Title: Zymomonas mobilis ZMO0756 TPR repeat-containing protein

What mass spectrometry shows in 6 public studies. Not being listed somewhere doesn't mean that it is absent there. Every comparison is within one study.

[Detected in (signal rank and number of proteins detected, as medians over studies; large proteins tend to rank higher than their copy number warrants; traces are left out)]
cultured cells — #330 of 1500 (6 studies, 290 to 440)

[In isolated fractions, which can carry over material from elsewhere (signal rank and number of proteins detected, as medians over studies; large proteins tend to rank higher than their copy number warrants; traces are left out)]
cultured cells, culture medium — #340 of 1200 (1 study)

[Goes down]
cellobiose-adapted growth vs glucose growth — cell pellets of Zymomonas mobilis ZM4 expressing Caulobacter crescentus glycosyl hydrolase GH3 — 2.1× (n=3)
cellobiose-adapted growth vs glucose growth — extracellular fraction (culture supernatant) of Zymomonas mobilis ZM4 expressing Caulobacter crescentus glycosyl hydrolase GH3 — 2.1× (n=3)
sucrose-adapted growth vs glucose growth — extracellular fraction (culture supernatant) of Zymomonas mobilis ZM4 expressing Caulobacter crescentus glycosyl hydrolase GH3 — 1.8× (n=3)
aerobic vs anaerobic growth, rich medium, stationary phase — Zymomonas mobilis ZM4 cells grown in rich medium with glucose — 2.2× (n=3)